# Phospholipase (PLD1), Candida albicans

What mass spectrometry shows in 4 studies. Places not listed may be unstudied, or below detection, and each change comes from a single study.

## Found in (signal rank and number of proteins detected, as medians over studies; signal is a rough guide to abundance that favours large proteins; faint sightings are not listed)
cultured cells; rank 1000 of 3800 (2 studies, 680 to 1400)
bone marrow-derived macrophages (Mus musculus with Candida albicans); rank 4900 of 9300 (1 study)

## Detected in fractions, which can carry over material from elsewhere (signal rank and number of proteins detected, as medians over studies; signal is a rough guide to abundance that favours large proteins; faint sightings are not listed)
cultured cells, mitochondria; rank 340 of 2000 (1 study)

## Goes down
Candida albicans SC5314 cells; Spider medium vs YNB minimal medium: 3.8-fold (n=4)